SEPTIN9 Septin-type G domain-containing protein, Gallus gallus [Q5F3T2]

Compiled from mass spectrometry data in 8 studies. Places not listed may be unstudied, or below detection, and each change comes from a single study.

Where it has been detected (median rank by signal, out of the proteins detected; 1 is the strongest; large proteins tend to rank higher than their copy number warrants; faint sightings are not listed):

midbrain; no. 250 of 5800 (1 study)
chondrogenic micromass culture; no. 280 of 5900 (1 study)
DT40 cells; no. 280 of 4100 (1 study)
brain; no. 690 of 6300 (1 study)
embryonic fibroblasts; no. 450 of 2300 (1 study)
bursa of Fabricius (Gallus gallus with Reticuloendotheliosis virus); no. 840 of 5600 (1 study)
liver; no. 2100 of 5300 (1 study)

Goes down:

day 15 vs day 1 of chondrogenic culture [chondrogenic micromass cultures from chicken embryonic limb bud chondroprogenitor cells]: 1.5× (n=3)
day 6 vs day 1 of chondrogenic culture [chondrogenic micromass cultures from chicken embryonic limb bud chondroprogenitor cells]: 2.1× (n=3)

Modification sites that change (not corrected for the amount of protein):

S69 phosphorylation (A0A3Q2UCE0): 4 h incubation at 37.8 °C vs diapause [chicken embryos (blastoderm)]: 1.4× higher (n=3)